**Xdh (Xanthine dehydrogenase/oxidase), Rattus norvegicus [P22985]**

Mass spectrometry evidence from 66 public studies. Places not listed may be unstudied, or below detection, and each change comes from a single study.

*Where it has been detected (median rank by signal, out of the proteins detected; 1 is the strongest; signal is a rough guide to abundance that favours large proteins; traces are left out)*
intestinal fluid — #25 of 480 (1 study)
skin — #150 of 780 (1 study)
lung — #430 of 5100 (3 studies, 270 to 470)
right ventricle — #570 of 5300 (1 study)
right atrium — #600 of 5700 (1 study)
left atrium — #620 of 5600 (1 study)
cochlea — #380 of 2000 (1 study)
left ventricle — #620 of 5400 (1 study)
liver — #520 of 3300 (13 studies, middle half 300 to 530)
heart left ventricle — #650 of 3300 (4 studies, 540 to 1100)
kidney — #730 of 4000 (6 studies, 440 to 960)
cardiomyocyte-neuron co-culture — #610 of 2500 (1 study)
heart — #830 of 4000 (11 studies, middle half 700 to 920)
spleen — #710 of 2600 (1 study)
plantaris muscle — #460 of 1100 (1 study)
NR8383 macrophages — #520 of 1300 (1 study)
submandibular gland — #1000 of 4700 (1 study)
NR8383 cells — #900 of 3700 (2 studies, 650 to 1100)
glomerulus — #1200 of 6200 (1 study)
bone marrow mesenchymal stromal cells — #1400 of 7300 (1 study)
colon — #700 of 1800 (1 study)
prostate — #1000 of 3900 (1 study)
kidney tubules — #1400 of 5900 (1 study)
biotube graft — #720 of 1600 (1 study)
skeletal muscle — #950 of 2600 (2 studies, 940 to 970)
thymus — #1300 of 3800 (1 study)
cerebrospinal fluid — #680 of 990 (1 study)
bronchoalveolar lavage fluid — #730 of 1100 (1 study)
muscle — #850 of 1400 (1 study)
heart ventricle — #1100 of 2100 (1 study)
testis — #1300 of 3000 (4 studies, 1100 to 2000)
astrocytes — #1500 of 3700 (1 study)
primary hepatocytes — #1400 of 2200 (1 study)
hippocampus — #2800 of 8000 (3 studies, 2200 to 6300)
ovary — #1600 of 2400 (1 study)
neurointermediate lobe of pituitary — #3000 of 7400 (2 studies, 2100 to 3900)
cardiomyocytes — #3200 of 5500 (1 study)
spinal cord — #4200 of 6700 (2 studies)

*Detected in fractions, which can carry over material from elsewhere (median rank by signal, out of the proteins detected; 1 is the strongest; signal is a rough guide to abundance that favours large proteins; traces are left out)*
outer renal cortex, depleted of abundant proteins — #220 of 1500 (1 study)
juxtamedullary renal cortex, depleted of abundant proteins — #230 of 1500 (1 study)
liver, microsomes — #460 of 5400 (1 study)
right ventricle, mitochondria — #550 of 2500 (1 study)
L6 myoblasts, membranes — #1200 of 6200 (1 study)

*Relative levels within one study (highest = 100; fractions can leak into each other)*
liver 100, lung 83, kidney 58, spleen 38, down to brain 4
lung 100, kidney 72, skeletal muscle 42, testis 18
tumor cell spheroids 100, microvascular fragment spheroids 53, angiotumoroids 37

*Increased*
1.5 mg/m3 NM-403 MWCNT inhalation vs unexposed, 3 days after exposure [bronchoalveolar lavage fluid of adult female Sprague Dawley rats]: 3× (n=3)
1.5 mg/m3 NM-401 MWCNT vs unexposed, 30 days after exposure [bronchoalveolar lavage fluid of adult female Sprague Dawley rats]: 4.8× (n=2)
myocardial infarction vs sham operation, 15 days after operation [heart tissue of rats]: 1.9× (n=3)
NHE6 knockout vs wild type [hippocampus of 8.5-month-old male rats]: 1.3× (n=7)
Tbx18 transduction vs GFP transduction [neonatal rat ventricular myocytes in culture]: 2.2× (n=5)
spinal cord injury vs sham-operated control [T10 spinal cord tissue of adult female rats]: 3.8× (n=3)

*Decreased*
angiotumoroid (tumor cells plus microvascular fragments) vs tumor cell spheroid [angiotumoroids of primary rat breast tumor cells co-cultured with adipose-derived microvascular fragments in low-attachment culture vs spheroids of primary rat breast tumor cells grown in low-attachment culture]: 2.6× (n=4)
3 days of differentiation vs undifferentiated myoblasts [membrane-enriched fraction of rat L6 myoblast cell line differentiated into myotubes]: 1.4× (n=3)
7-day myotubes vs undifferentiated myoblasts [membrane-enriched fraction of rat L6 myoblast cell line differentiated into myotubes]: 1.4× (n=3)

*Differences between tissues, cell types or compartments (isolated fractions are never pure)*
brain vs liver [Rattus norvegicus]: quantified only in liver (n=3)
liver vs brain [Rattus norvegicus]: 17× higher (n=8, technical repeats)
skeletal muscle vs liver, both fresh frozen [Rattus norvegicus]: 3.3× lower (n=4)
testis vs liver, both fresh frozen [Rattus norvegicus]: 4.3× lower (n=4)
testis vs kidney [Rattus norvegicus]: 3.9× lower (n=4)
testis vs liver [Rattus norvegicus]: 2.4× lower (n=3)